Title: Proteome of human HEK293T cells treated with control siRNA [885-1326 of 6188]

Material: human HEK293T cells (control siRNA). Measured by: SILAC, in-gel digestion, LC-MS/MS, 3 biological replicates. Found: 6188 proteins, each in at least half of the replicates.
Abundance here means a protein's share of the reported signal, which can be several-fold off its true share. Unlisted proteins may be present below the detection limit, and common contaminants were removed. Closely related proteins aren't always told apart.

885. RPLP1 Large ribosomal subunit protein P1; 220 ppm
886. SUCLA2 Succinate--CoA ligase [ADP-forming] subunit beta, mitochondrial; 220 ppm
887. AP3B1 AP-3 complex subunit beta-1; 220 ppm
888. RSL1D1 Ribosomal L1 domain-containing protein 1; 220 ppm
889. SRSF6 Serine/arginine-rich splicing factor 6; 220 ppm
890. CKMT1A Creatine kinase U-type, mitochondrial; 220 ppm
891. GTPBP1 GTP-binding protein 1; 220 ppm
892. CBX3 Chromobox protein homolog 3; 220 ppm
893. RAB10 Ras-related protein Rab-10; 220 ppm
894. NCKAP1 Nck-associated protein 1; 220 ppm
895. MRE11 Double-strand break repair protein MRE11; 220 ppm
896. SNRPD1 Small nuclear ribonucleoprotein Sm D1; 220 ppm
897. SAMHD1 Deoxynucleoside triphosphate triphosphohydrolase SAMHD1; 220 ppm
898. CEP170 Centrosomal protein of 170 kDa; 220 ppm
899. PEPD Xaa-Pro dipeptidase; 220 ppm
900. RBM8A RNA-binding protein 8A; 220 ppm
901. GLOD4 Glyoxalase domain-containing protein 4; 220 ppm
902. ACTR3 Actin-related protein 3; 210 ppm
903. MIA3 Transport and Golgi organization protein 1 homolog; 210 ppm
904. CSTF3 Cleavage stimulation factor subunit 3; 210 ppm
905. GRPEL1 GrpE protein homolog 1, mitochondrial; 210 ppm
906. EIF2S2 Eukaryotic translation initiation factor 2 subunit 2; 210 ppm
907. CLTB Clathrin light chain B; 210 ppm
908. MYL6 Myosin light polypeptide 6; 210 ppm
909. YTHDF2 YTH domain-containing family protein 2; 210 ppm
910. RBM14 RNA-binding protein 14; 210 ppm
911. CDC5L Cell division cycle 5-like protein; 210 ppm
912. GRHPR Glyoxylate reductase/hydroxypyruvate reductase; 210 ppm
913. PLEC Plectin; 210 ppm
914. ELAC2 Zinc phosphodiesterase ELAC protein 2; 210 ppm
915. VDAC2 Non-selective voltage-gated ion channel VDAC2; 210 ppm
916. PNN Pinin; 210 ppm
917. RPS6KA3 Ribosomal protein S6 kinase alpha-3; 210 ppm
918. ARPC2 Actin-related protein 2/3 complex subunit 2; 210 ppm
919. SMAP Small acidic protein; 210 ppm
920. POLR2B DNA-directed RNA polymerase II subunit RPB2; 210 ppm
921. STK26 Serine/threonine-protein kinase 26; 200 ppm
922. ANXA1 Annexin A1; 200 ppm
923. NUP98 Nuclear pore complex protein Nup98-Nup96; 200 ppm
924. MTAP S-methyl-5'-thioadenosine phosphorylase; 200 ppm
925. TFAM Transcription factor A, mitochondrial; 200 ppm
926. GOLGA4 Golgin subfamily A member 4; 200 ppm
927. AK1 Adenylate kinase isoenzyme 1; 200 ppm
928. PAFAH1B3 Platelet-activating factor acetylhydrolase IB subunit alpha1; 200 ppm
929. SCAMP3 Secretory carrier-associated membrane protein 3; 200 ppm
930. CTBP2 C-terminal-binding protein 2; 200 ppm
931. IMMT MICOS complex subunit MIC60; 200 ppm
932. POLR1A DNA-directed RNA polymerase I subunit RPA1; 200 ppm
933. NAXE NAD(P)H-hydrate epimerase; 200 ppm
934. PSPH Phosphoserine phosphatase; 200 ppm
935. ZFR Zinc finger RNA-binding protein; 200 ppm
936. SEC63 Translocation protein SEC63 homolog; 200 ppm
937. CLASP2 CLIP-associating protein 2; 200 ppm
938. EIF2A Eukaryotic translation initiation factor 2A; 200 ppm
939. STUB1 E3 ubiquitin-protein ligase CHIP; 200 ppm
940. USP24 Ubiquitin carboxyl-terminal hydrolase 24; 200 ppm
941. HACD3 Very-long-chain (3R)-3-hydroxyacyl-CoA dehydratase 3; 200 ppm
942. GPS1 COP9 signalosome complex subunit 1; 200 ppm
943. NUP50 Nuclear pore complex protein Nup50; 200 ppm
944. GSR Glutathione reductase, mitochondrial; 200 ppm
945. VTA1 Vacuolar protein sorting-associated protein VTA1 homolog; 200 ppm
946. PFDN2 Prefoldin subunit 2; 200 ppm
947. SLC1A5 Neutral amino acid transporter B(0); 200 ppm
948. ECH1 Delta(3,5)-Delta(2,4)-dienoyl-CoA isomerase, mitochondrial; 200 ppm
949. RPL38 Large ribosomal subunit protein eL38; 200 ppm
950. NHLRC2 NHL repeat-containing protein 2; 200 ppm
951. SUCLG2 Succinate--CoA ligase [GDP-forming] subunit beta, mitochondrial; 200 ppm
952. TES Testin; 200 ppm
953. ZC3H15 Zinc finger CCCH domain-containing protein 15; 200 ppm
954. AGPS Alkyldihydroxyacetonephosphate synthase, peroxisomal; 200 ppm
955. MAGOHB Protein mago nashi homolog 2; 200 ppm
956. GNL3 Guanine nucleotide-binding protein-like 3; 200 ppm
957. ZNF207 BUB3-interacting and GLEBS motif-containing protein ZNF207; 200 ppm
958. GORASP2 Golgi reassembly-stacking protein 2; 190 ppm
959. SYPL1 Synaptophysin-like protein 1; 190 ppm
960. TBC1D4 TBC1 domain family member 4; 190 ppm
961. PSMB7 Proteasome subunit beta type-7; 190 ppm
962. PPP1R7 Protein phosphatase 1 regulatory subunit 7; 190 ppm
963. OXCT1 Succinyl-CoA:3-ketoacid coenzyme A transferase 1, mitochondrial; 190 ppm
964. UCHL5 Ubiquitin carboxyl-terminal hydrolase isozyme L5; 190 ppm
965. PAK2 Serine/threonine-protein kinase PAK 2; 190 ppm
966. NAA25 N-alpha-acetyltransferase 25, NatB auxiliary subunit; 190 ppm
967. SRP14 Signal recognition particle 14 kDa protein; 190 ppm
968. ATP5IF1 ATPase inhibitor, mitochondrial; 190 ppm
969. DPYSL2 Dihydropyrimidinase-related protein 2; 190 ppm
970. AP2A2 AP-2 complex subunit alpha-2; 190 ppm
971. RANBP3 Ran-binding protein 3; 190 ppm
972. GRWD1 Glutamate-rich WD repeat-containing protein 1; 190 ppm
973. KIF1A Kinesin-like protein KIF1A; 190 ppm
974. PDS5B Sister chromatid cohesion protein PDS5 homolog B; 190 ppm
975. UBTF Nucleolar transcription factor 1; 190 ppm
976. TBCE Tubulin-specific chaperone E; 190 ppm
977. PREP Prolyl endopeptidase; 190 ppm
978. KRT18 Keratin, type I cytoskeletal 18; 190 ppm
979. DHX29 ATP-dependent RNA helicase DHX29; 190 ppm
980. MOV10 Helicase MOV-10; 190 ppm
981. PAFAH1B1 Platelet-activating factor acetylhydrolase IB subunit beta; 190 ppm
982. DCXR L-xylulose reductase; 190 ppm
983. RAB14 Ras-related protein Rab-14; 190 ppm
984. PGM3 Phosphoacetylglucosamine mutase; 190 ppm
985. GLS Glutaminase kidney isoform, mitochondrial; 190 ppm
986. SIN3A Paired amphipathic helix protein Sin3a; 190 ppm
987. POP1 Ribonucleases P/MRP protein subunit POP1; 180 ppm
988. TIPRL TIP41-like protein; 180 ppm
989. S100A11 Protein S100-A11; 180 ppm
990. PPIL4 Peptidyl-prolyl cis-trans isomerase-like 4; 180 ppm
991. CHERP Calcium homeostasis endoplasmic reticulum protein; 180 ppm
992. CARM1 Histone-arginine methyltransferase CARM1; 180 ppm
993. ARHGEF2 Rho guanine nucleotide exchange factor 2; 180 ppm
994. TMED10 Transmembrane emp24 domain-containing protein 10; 180 ppm
995. PLIN3 Perilipin-3; 180 ppm
996. RAB3GAP1 Rab3 GTPase-activating protein catalytic subunit; 180 ppm
997. PPP1R8 Nuclear inhibitor of protein phosphatase 1; 180 ppm
998. UQCRC2 Cytochrome b-c1 complex subunit 2, mitochondrial; 180 ppm
999. TRUB1 Pseudouridylate synthase TRUB1; 180 ppm
1000. GFM1 Elongation factor G, mitochondrial; 180 ppm
1001. UBR5 E3 ubiquitin-protein ligase UBR5; 180 ppm
1002. VAPB Vesicle-associated membrane protein-associated protein B/C; 180 ppm
1003. FTH1 Ferritin heavy chain; 180 ppm
1004. RAC1 Ras-related C3 botulinum toxin substrate 1; 180 ppm
1005. NPLOC4 Nuclear protein localization protein 4 homolog; 180 ppm
1006. ACTR2 Actin-related protein 2; 180 ppm
1007. CTNNBL1 Beta-catenin-like protein 1; 180 ppm
1008. CTSD Cathepsin D; 180 ppm
1009. POLA1 DNA polymerase alpha catalytic subunit; 180 ppm
1010. CNDP2 Cytosolic non-specific dipeptidase; 180 ppm
1011. EPB41L3 Band 4.1-like protein 3; 180 ppm
1012. SNX5 Sorting nexin-5; 180 ppm
1013. UAP1 UDP-N-acetylhexosamine pyrophosphorylase; 180 ppm
1014. FDPS Farnesyl pyrophosphate synthase; 180 ppm
1015. CUL3 Cullin-3; 180 ppm
1016. NUCKS1 Nuclear ubiquitous casein and cyclin-dependent kinase substrate 1; 180 ppm
1017. TRRAP Transformation/transcription domain associated protein; 180 ppm
1018. RAB1B/RAB1C Ras-related protein Rab-1B; 180 ppm
1019. HDHD5 Haloacid dehalogenase-like hydrolase domain-containing 5; 180 ppm
1020. ROCK2 Rho-associated protein kinase 2; 180 ppm
1021. TBCD Tubulin-specific chaperone D; 180 ppm
1022. PDXK Pyridoxal kinase; 180 ppm
1023. RAB2A Ras-related protein Rab-2A; 180 ppm
1024. U2AF1 Splicing factor U2AF 35 kDa subunit; 180 ppm
1025. NUCB2 Nucleobindin-2; 180 ppm
1026. AFG3L2 Mitochondrial inner membrane m-AAA protease component AFG3L2; 180 ppm
1027. WNK1 Serine/threonine-protein kinase WNK1; 170 ppm
1028. UNC45A Protein unc-45 homolog A; 170 ppm
1029. EML4 Echinoderm microtubule-associated protein-like 4; 170 ppm
1030. ASCC3 Activating signal cointegrator 1 complex subunit 3; 170 ppm
1031. ANP32E Acidic leucine-rich nuclear phosphoprotein 32 family member E; 170 ppm
1032. EIF1 Eukaryotic translation initiation factor 1; 170 ppm
1033. RAP1B/RAP1BL Ras-related protein Rap-1b; 170 ppm
1034. CRKL Crk-like protein; 170 ppm
1035. AHCYL1 S-adenosylhomocysteine hydrolase-like protein 1; 170 ppm
1036. GRSF1 G-rich sequence factor 1; 170 ppm
1037. POLDIP3 Polymerase delta-interacting protein 3; 170 ppm
1038. RHOA Transforming protein RhoA; 170 ppm
1039. SUB1 Activated RNA polymerase II transcriptional coactivator p15; 170 ppm
1040. SPART Spartin; 170 ppm
1041. JPT2 Jupiter microtubule associated homolog 2; 170 ppm
1042. COPG2 Coatomer subunit gamma-2; 170 ppm
1043. MRPL12; 170 ppm
1044. NCLN BOS complex subunit NCLN; 170 ppm
1045. PPM1F Protein phosphatase 1F; 170 ppm
1046. ACBD3 Golgi resident protein GCP60; 170 ppm
1047. ALDH1L2 Mitochondrial 10-formyltetrahydrofolate dehydrogenase; 170 ppm
1048. SNRPD3 Small nuclear ribonucleoprotein Sm D3; 170 ppm
1049. PMPCA Mitochondrial-processing peptidase subunit alpha; 170 ppm
1050. GMDS GDP-mannose 4,6 dehydratase; 170 ppm
1051. ABHD14B Putative protein-lysine deacylase ABHD14B; 170 ppm
1052. SURF4 Surfeit locus protein 4; 170 ppm
1053. CPSF1 Cleavage and polyadenylation specificity factor subunit 1; 170 ppm
1054. PICALM Phosphatidylinositol-binding clathrin assembly protein; 170 ppm
1055. SAFB Scaffold attachment factor B1; 170 ppm
1056. RPL27A Large ribosomal subunit protein uL15; 170 ppm
1057. DSG2 Desmoglein-2; 170 ppm
1058. EIF4E Eukaryotic translation initiation factor 4E; 170 ppm
1059. VAPA Vesicle-associated membrane protein-associated protein A; 170 ppm
1060. ATXN10 Ataxin-10; 170 ppm
1061. NAPA Alpha-soluble NSF attachment protein; 170 ppm
1062. GATD3 Glutamine amidotransferase-like class 1 domain-containing protein 3, mitochondrial; 170 ppm
1063. TMX1 Thioredoxin-related transmembrane protein 1; 170 ppm
1064. PGM2 Phosphopentomutase; 170 ppm
1065. LRRFIP1 Leucine-rich repeat flightless-interacting protein 1; 170 ppm
1066. NCAPH Condensin complex subunit 2; 170 ppm
1067. EIF2B1 Translation initiation factor eIF2B subunit alpha; 170 ppm
1068. AP2M1 AP-2 complex subunit mu; 170 ppm
1069. NHERF1 Na(+)/H(+) exchange regulatory cofactor NHE-RF1; 170 ppm
1070. AP2B1 AP-2 complex subunit beta; 160 ppm
1071. SLC16A1 Monocarboxylate transporter 1; 160 ppm
1072. EWSR1 RNA-binding protein EWS; 160 ppm
1073. THUMPD1 THUMP domain-containing protein 1; 160 ppm
1074. SGTA Small glutamine-rich tetratricopeptide repeat-containing protein alpha; 160 ppm
1075. ERH Enhancer of rudimentary homolog; 160 ppm, found in 2 of 3
1076. PTPN1 Tyrosine-protein phosphatase non-receptor type 1; 160 ppm
1077. TUBG1/TUBG2 Tubulin gamma-1 chain; 160 ppm
1078. CNN3 Calponin-3; 160 ppm
1079. BTAF1 TATA-binding protein-associated factor 172; 160 ppm
1080. SNX6 Sorting nexin-6; 160 ppm
1081. VDAC1 Non-selective voltage-gated ion channel VDAC1; 160 ppm
1082. POR NADPH--cytochrome P450 reductase; 160 ppm
1083. CSNK2A2 Casein kinase II subunit alpha'; 160 ppm
1084. GPKOW G-patch domain and KOW motifs-containing protein; 160 ppm
1085. CNP 2',3'-cyclic-nucleotide 3'-phosphodiesterase; 160 ppm
1086. NUP107 Nuclear pore complex protein Nup107; 160 ppm
1087. ADK Adenosine kinase; 160 ppm
1088. PAFAH1B2 Platelet-activating factor acetylhydrolase IB subunit alpha2; 160 ppm
1089. SON Protein SON; 160 ppm
1090. FAF1 FAS-associated factor 1; 160 ppm
1091. ERLIN2 Erlin-2; 160 ppm
1092. SRPK1 SRSF protein kinase 1; 160 ppm
1093. CTNNA1 Catenin alpha-1; 160 ppm
1094. HMBS Porphobilinogen deaminase; 160 ppm
1095. EPB41 Protein 4.1; 160 ppm
1096. MAPK3 Mitogen-activated protein kinase 3; 160 ppm
1097. ALDH6A1 Methylmalonate-semialdehyde/malonate-semialdehyde dehydrogenase [acylating], mitochondrial; 160 ppm
1098. YTHDC2 3'-5' RNA helicase YTHDC2; 160 ppm
1099. DHX16 Pre-mRNA-splicing factor ATP-dependent RNA helicase DHX16; 160 ppm
1100. BCCIP BRCA2 and CDKN1A-interacting protein; 160 ppm
1101. GPD2 Glycerol-3-phosphate dehydrogenase, mitochondrial; 160 ppm
1102. KRT8 Keratin, type II cytoskeletal 8; 160 ppm
1103. TXLNG Gamma-taxilin; 160 ppm
1104. FLII Protein flightless-1 homolog; 160 ppm
1105. HINT2 Adenosine 5'-monophosphoramidase HINT2; 160 ppm
1106. UBA3 NEDD8-activating enzyme E1 catalytic subunit; 160 ppm
1107. KIF4A Chromosome-associated kinesin KIF4A; 160 ppm
1108. PLAA Phospholipase A-2-activating protein; 160 ppm
1109. EIF1AX/EIF1AY Eukaryotic translation initiation factor 1A, X-chromosomal; 160 ppm
1110. H0YC42 Tumor protein D52; 160 ppm
1111. GNB1 Guanine nucleotide-binding protein G(I)/G(S)/G(T) subunit beta-1; 160 ppm
1112. DNAJB1 DnaJ homolog subfamily B member 1; 160 ppm
1113. MAP2K1 Dual specificity mitogen-activated protein kinase kinase 1; 160 ppm
1114. ACIN1 Apoptotic chromatin condensation inducer in the nucleus; 160 ppm
1115. MMS19 MMS19 nucleotide excision repair protein homolog; 160 ppm
1116. TRIM4 E3 ubiquitin-protein ligase TRIM4; 160 ppm
1117. VPS13C Intermembrane lipid transfer protein VPS13C; 160 ppm
1118. STX12 Syntaxin-12; 160 ppm
1119. KIFBP KIF-binding protein; 160 ppm
1120. DDX23 Probable ATP-dependent RNA helicase DDX23; 160 ppm
1121. SRRM1 Serine/arginine repetitive matrix protein 1; 160 ppm
1122. MPI Mannose-6-phosphate isomerase; 160 ppm
1123. KPNA4 Importin subunit alpha-3; 160 ppm
1124. ANKHD1 Ankyrin repeat and KH domain-containing protein 1; 160 ppm
1125. UBFD1 Ubiquitin domain-containing protein UBFD1; 160 ppm
1126. ZC3H4 Zinc finger CCCH domain-containing protein 4; 160 ppm
1127. RTRAF RNA transcription, translation and transport factor protein; 160 ppm
1128. NEFM Neurofilament medium polypeptide; 160 ppm
1129. PAPSS1 Bifunctional 3'-phosphoadenosine 5'-phosphosulfate synthase 1; 160 ppm
1130. GCC2 GRIP and coiled-coil domain-containing protein 2; 160 ppm
1131. RBM17 Splicing factor 45; 160 ppm
1132. FKBP1A Peptidyl-prolyl cis-trans isomerase FKBP1A; 160 ppm
1133. SH3GLB1 Endophilin-B1; 160 ppm
1134. PRPF3 U4/U6 small nuclear ribonucleoprotein Prp3; 160 ppm
1135. MCMBP Mini-chromosome maintenance complex-binding protein; 160 ppm
1136. DAZAP1 DAZ-associated protein 1; 150 ppm
1137. HECTD1 E3 ubiquitin-protein ligase HECTD1; 150 ppm
1138. QNG1 Queuosine 5'-phosphate N-glycosylase/hydrolase; 150 ppm
1139. LASP1 LIM and SH3 domain protein 1; 150 ppm
1140. PFKM ATP-dependent 6-phosphofructokinase, muscle type; 150 ppm
1141. DNAJC9 DnaJ homolog subfamily C member 9; 150 ppm
1142. HEATR1 HEAT repeat-containing protein 1; 150 ppm
1143. NSDHL Sterol-4-alpha-carboxylate 3-dehydrogenase, decarboxylating; 150 ppm
1144. FABP5 Fatty acid-binding protein 5; 150 ppm
1145. RCN2 Reticulocalbin-2; 150 ppm
1146. STAG2 Cohesin subunit SA-2; 150 ppm
1147. SEC24B Protein transport protein Sec24B; 150 ppm
1148. RAVER1 Ribonucleoprotein PTB-binding 1; 150 ppm
1149. SRPRA Signal recognition particle receptor subunit alpha; 150 ppm
1150. RFC4 Replication factor C subunit 4; 150 ppm
1151. DNAJA2 DnaJ homolog subfamily A member 2; 150 ppm
1152. UBE2K Ubiquitin-conjugating enzyme E2 K; 150 ppm
1153. KLC2 Kinesin light chain 2; 150 ppm
1154. RBM4 RNA-binding protein 4; 150 ppm
1155. IRS4 Insulin receptor substrate 4; 150 ppm
1156. UFL1 E3 UFM1-protein ligase 1; 150 ppm
1157. APPL1 DCC-interacting protein 13-alpha; 150 ppm
1158. EXOSC10 Exosome complex component 10; 150 ppm
1159. TSR1 Pre-rRNA-processing protein TSR1 homolog; 150 ppm
1160. STAT1 Signal transducer and activator of transcription 1-alpha/beta; 150 ppm
1161. MTHFD2 Bifunctional methylenetetrahydrofolate dehydrogenase/cyclohydrolase, mitochondrial; 150 ppm
1162. SRSF11 Serine/arginine-rich splicing factor 11; 150 ppm
1163. MAT2B Methionine adenosyltransferase 2 subunit beta; 150 ppm
1164. ACSL3 Fatty acid CoA ligase Acsl3; 150 ppm
1165. HBS1L HBS1-like protein; 150 ppm
1166. NT5DC1 5'-nucleotidase domain-containing protein 1; 150 ppm
1167. SUCLG1 Succinate--CoA ligase [ADP/GDP-forming] subunit alpha, mitochondrial; 150 ppm
1168. CPNE1 Copine-1; 150 ppm
1169. UGP2 UTP--glucose-1-phosphate uridylyltransferase; 150 ppm
1170. SMARCC2 SWI/SNF complex subunit SMARCC2; 150 ppm
1171. AP1M1 AP-1 complex subunit mu-1; 150 ppm
1172. FAM120A Constitutive coactivator of PPAR-gamma-like protein 1; 150 ppm
1173. TMED9 Transmembrane emp24 domain-containing protein 9; 150 ppm
1174. ATXN2 Ataxin-2; 150 ppm
1175. PPFIA1 Liprin-alpha-1; 150 ppm
1176. UBXN1 UBX domain-containing protein 1; 150 ppm
1177. HTT Huntingtin; 150 ppm
1178. MRPS22 Small ribosomal subunit protein mS22; 150 ppm
1179. BIRC6 Dual E2 ubiquitin-conjugating enzyme/E3 ubiquitin-protein ligase BIRC6; 150 ppm
1180. RPL36A Large ribosomal subunit protein eL42; 150 ppm
1181. MTA1 Metastasis-associated protein MTA1; 150 ppm
1182. FXR1 RNA-binding protein FXR1; 150 ppm
1183. CAPNS1 Calpain small subunit 1; 150 ppm
1184. YARS2 Tyrosine--tRNA ligase, mitochondrial; 150 ppm
1185. NPM3 Nucleoplasmin-3; 150 ppm
1186. USP10 Ubiquitin carboxyl-terminal hydrolase 10; 150 ppm
1187. ATP5PD ATP synthase peripheral stalk subunit d, mitochondrial; 150 ppm
1188. KLC1 Kinesin light chain 1; 150 ppm
1189. HAT1 Histone acetyltransferase type B catalytic subunit; 140 ppm
1190. PKN2 Serine/threonine-protein kinase N2; 140 ppm
1191. EIF4A2 Eukaryotic initiation factor 4A-II; 140 ppm
1192. TXNL1 Thioredoxin-like protein 1; 140 ppm
1193. RNF40 E3 ubiquitin-protein ligase BRE1B; 140 ppm
1194. PLRG1 Pleiotropic regulator 1; 140 ppm
1195. AKR7A2 Aflatoxin B1 aldehyde reductase member 2; 140 ppm
1196. OGDH 2-oxoglutarate dehydrogenase complex component E1; 140 ppm
1197. PLCG1 1-phosphatidylinositol 4,5-bisphosphate phosphodiesterase gamma-1; 140 ppm
1198. SKIC3 Superkiller complex protein 3; 140 ppm
1199. SNRPG/SNRPGP15 Small nuclear ribonucleoprotein G; 140 ppm
1200. NNT NAD(P) transhydrogenase, mitochondrial; 140 ppm
1201. MAGED2 Melanoma-associated antigen D2; 140 ppm
1202. HSPA14 Heat shock 70 kDa protein 14; 140 ppm
1203. ANKFY1 Rabankyrin-5; 140 ppm
1204. SPCS2 Signal peptidase complex subunit 2; 140 ppm
1205. EIF4G3 Eukaryotic translation initiation factor 4 gamma 3; 140 ppm
1206. MTDH Protein LYRIC; 140 ppm
1207. ACO1 Cytoplasmic aconitate hydratase; 140 ppm
1208. GOLGA3 Golgin subfamily A member 3; 140 ppm
1209. NEMF Ribosome quality control complex subunit NEMF; 140 ppm
1210. MCCC2 Methylcrotonoyl-CoA carboxylase beta chain, mitochondrial; 140 ppm
1211. VPS26A Vacuolar protein sorting-associated protein 26A; 140 ppm
1212. PDHX Pyruvate dehydrogenase protein X component, mitochondrial; 140 ppm
1213. PUS7 Pseudouridylate synthase 7 homolog; 140 ppm
1214. EIF6 Eukaryotic translation initiation factor 6; 140 ppm
1215. PTCD3 Small ribosomal subunit protein mS39; 140 ppm
1216. ATAD3A ATPase family AAA domain-containing protein 3A; 140 ppm
1217. UBA5 Ubiquitin-like modifier-activating enzyme 5; 140 ppm
1218. DENR Density-regulated protein; 140 ppm
1219. DSP Desmoplakin; 140 ppm
1220. GTPBP4 GTP-binding protein 4; 140 ppm
1221. ZPR1 Zinc finger protein ZPR1; 140 ppm
1222. CLPP ATP-dependent Clp protease proteolytic subunit, mitochondrial; 140 ppm
1223. JUP Junction plakoglobin; 140 ppm
1224. SEPHS1 Selenide, water dikinase 1; 140 ppm
1225. CLIP1 CAP-Gly domain-containing linker protein 1; 140 ppm
1226. EIF3J Eukaryotic translation initiation factor 3 subunit J; 140 ppm
1227. CPS1 Carbamoyl-phosphate synthase [ammonia], mitochondrial; 140 ppm
1228. GGCT Gamma-glutamylcyclotransferase; 140 ppm
1229. PC Pyruvate carboxylase, mitochondrial; 140 ppm
1230. VBP1 Prefoldin subunit 3; 140 ppm
1231. SYNE1 Nesprin-1; 140 ppm
1232. UGDH UDP-glucose 6-dehydrogenase; 140 ppm
1233. PABPN1 Polyadenylate-binding protein 2; 140 ppm
1234. H1-0 Histone H1.0; 140 ppm
1235. SLIRP SRA stem-loop-interacting RNA-binding protein, mitochondrial; 140 ppm
1236. SCP2 Sterol carrier protein 2; 140 ppm
1237. WDR18 WD repeat-containing protein 18; 140 ppm
1238. PCYOX1 Prenylcysteine oxidase 1; 140 ppm
1239. USP39 Ubiquitin carboxyl-terminal hydrolase 39; 140 ppm
1240. HOOK3 Protein Hook homolog 3; 140 ppm
1241. PACSIN2 Protein kinase C and casein kinase substrate in neurons protein 2; 140 ppm
1242. ATL3 Atlastin-3; 140 ppm
1243. UQCRC1 Cytochrome b-c1 complex subunit 1, mitochondrial; 130 ppm
1244. NAA50 N-alpha-acetyltransferase 50; 130 ppm
1245. MTPN Myotrophin; 130 ppm, found in 2 of 3
1246. EMC1 ER membrane protein complex subunit 1; 130 ppm
1247. EDF1 Endothelial differentiation-related factor 1; 130 ppm
1248. RAB21 Ras-related protein Rab-21; 130 ppm
1249. EEF1E1 Eukaryotic translation elongation factor 1 epsilon-1; 130 ppm
1250. TRIP13 Pachytene checkpoint protein 2 homolog; 130 ppm
1251. SEC23B Protein transport protein Sec23B; 130 ppm
1252. NELFB Negative elongation factor B; 130 ppm
1253. TBRG4 FAST kinase domain-containing protein 4; 130 ppm
1254. MRI1 Methylthioribose-1-phosphate isomerase; 130 ppm
1255. POLD1 DNA polymerase delta catalytic subunit; 130 ppm
1256. PRPF31 U4/U6 small nuclear ribonucleoprotein Prp31; 130 ppm
1257. BTF3L4 Transcription factor BTF3 homolog 4; 130 ppm
1258. SNRPE Small nuclear ribonucleoprotein E; 130 ppm
1259. TWF1 Twinfilin-1; 130 ppm
1260. ZW10 Centromere/kinetochore protein zw10 homolog; 130 ppm
1261. GSTM3 Glutathione S-transferase Mu 3; 130 ppm
1262. TRA2B Transformer-2 protein homolog beta; 130 ppm
1263. PHF6 PHD finger protein 6; 130 ppm
1264. SERPINB6 Serpin B6; 130 ppm
1265. OSBP Oxysterol-binding protein 1; 130 ppm
1266. COPE Coatomer subunit epsilon; 130 ppm
1267. HNRNPDL Heterogeneous nuclear ribonucleoprotein D-like; 130 ppm
1268. SRI Sorcin; 130 ppm
1269. LACTB2 Endoribonuclease LACTB2; 130 ppm
1270. RTCA RNA 3'-terminal phosphate cyclase; 130 ppm
1271. FLOT2 Flotillin-2; 130 ppm
1272. TRMT6 tRNA (adenine(58)-N(1))-methyltransferase non-catalytic subunit TRM6; 130 ppm
1273. SMARCA5 SWI/SNF-related matrix-associated actin-dependent regulator of chromatin subfamily A member 5; 130 ppm
1274. NEK9 Serine/threonine-protein kinase Nek9; 130 ppm
1275. ZC3H11A Zinc finger CCCH domain-containing protein 11A; 130 ppm
1276. AQR RNA helicase aquarius; 130 ppm
1277. RAP1GDS1 Rap1 GTPase-GDP dissociation stimulator 1; 130 ppm
1278. LTN1 E3 ubiquitin-protein ligase listerin; 130 ppm
1279. DDAH1 N(G),N(G)-dimethylarginine dimethylaminohydrolase 1; 130 ppm
1280. BOD1L1 Biorientation of chromosomes in cell division protein 1-like 1; 130 ppm
1281. RPS29 Small ribosomal subunit protein uS14; 130 ppm
1282. ATP6V1E1/ATP6V1E2 V-type proton ATPase subunit E 1; 130 ppm
1283. LBR Delta(14)-sterol reductase LBR; 130 ppm
1284. MYO1D Unconventional myosin-Id; 130 ppm
1285. HDDC2 5'-deoxynucleotidase HDDC2; 130 ppm
1286. NDUFS2 NADH dehydrogenase [ubiquinone] iron-sulfur protein 2, mitochondrial; 130 ppm
1287. AARS2 Alanine--tRNA ligase, mitochondrial; 130 ppm
1288. JPT1 Jupiter microtubule associated homolog 1; 130 ppm
1289. CCDC6 Coiled-coil domain-containing protein 6; 130 ppm
1290. TRIM25 E3 ubiquitin/ISG15 ligase TRIM25; 130 ppm
1291. ACAA2 3-ketoacyl-CoA thiolase, mitochondrial; 130 ppm
1292. PRKACA cAMP-dependent protein kinase catalytic subunit alpha; 130 ppm
1293. ROCK1 Rho-associated protein kinase 1; 130 ppm
1294. TUBGCP2 Gamma-tubulin complex component 2; 130 ppm
1295. EPS15L1 Epidermal growth factor receptor substrate 15-like 1; 130 ppm
1296. GRB2 Growth factor receptor-bound protein 2; 130 ppm
1297. PPP2CA Serine/threonine-protein phosphatase 2A catalytic subunit alpha isoform; 130 ppm
1298. EHD1 EH domain-containing protein 1; 130 ppm
1299. CSNK2B Casein kinase II subunit beta; 130 ppm
1300. PURA Transcriptional activator protein Pur-alpha; 130 ppm
1301. FKBP8 Peptidyl-prolyl cis-trans isomerase FKBP8; 130 ppm
1302. RFC5 Replication factor C subunit 5; 130 ppm
1303. STAU1 Double-stranded RNA-binding protein Staufen homolog 1; 130 ppm
1304. GNPDA1 Glucosamine-6-phosphate deaminase 1; 130 ppm
1305. LMAN2 Vesicular integral-membrane protein VIP36; 130 ppm
1306. ADD1 Alpha-adducin; 130 ppm
1307. KPNA1 Importin subunit alpha-5; 130 ppm
1308. TPP1 Tripeptidyl-peptidase 1; 130 ppm
1309. NUP188 Nucleoporin NUP188; 130 ppm
1310. WASHC4 WASH complex subunit 4; 130 ppm
1311. EDC3 Enhancer of mRNA-decapping protein 3; 130 ppm
1312. ANK2 Ankyrin-2; 130 ppm
1313. SLC7A1 High affinity cationic amino acid transporter 1; 130 ppm
1314. PITPNA Phosphatidylinositol transfer protein alpha isoform; 130 ppm
1315. LAMP2 Lysosome-associated membrane glycoprotein 2; 130 ppm
1316. SGPL1 Sphingosine-1-phosphate lyase 1; 120 ppm
1317. CYRIB CYFIP-related Rac1 interactor B; 120 ppm
1318. H4C1 Histone H4; 120 ppm
1319. AKAP9 A-kinase anchor protein 9; 120 ppm
1320. WDR26 WD repeat-containing protein 26; 120 ppm
1321. FER Tyrosine-protein kinase Fer; 120 ppm
1322. FAM114A2 Protein FAM114A2; 120 ppm
1323. ACAD11 Acyl-CoA dehydrogenase family member 11; 120 ppm
1324. AIP AH receptor-interacting protein; 120 ppm
1325. ARMT1 Damage-control phosphatase ARMT1; 120 ppm
1326. COPS6 COP9 signalosome complex subunit 6; 120 ppm